Title: Selenide, water dikinase 1 (SEPHS1), Bos taurus

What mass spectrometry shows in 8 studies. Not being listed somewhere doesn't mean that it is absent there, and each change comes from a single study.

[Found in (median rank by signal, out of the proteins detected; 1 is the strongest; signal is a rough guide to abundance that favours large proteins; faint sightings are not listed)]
• testis  rank 1200 of 4400 (1 study)
• anterior pituitary  rank 1300 of 3800 (1 study)
• arcuate nucleus  rank 1600 of 4300 (1 study)
• submandibular gland  rank 1300 of 3100 (1 study)
• rumen epithelium  rank 1600 of 3000 (1 study)
• kidney  rank 2200 of 5200 (1 study)
• MDBK cells  rank 1900 of 3100 (1 study)
• MDBK cells (Bos taurus with Caprine alphaherpesvirus 1)  rank 1900 of 3100 (1 study)
• granulosa cells  rank 2300 of 4100 (1 study)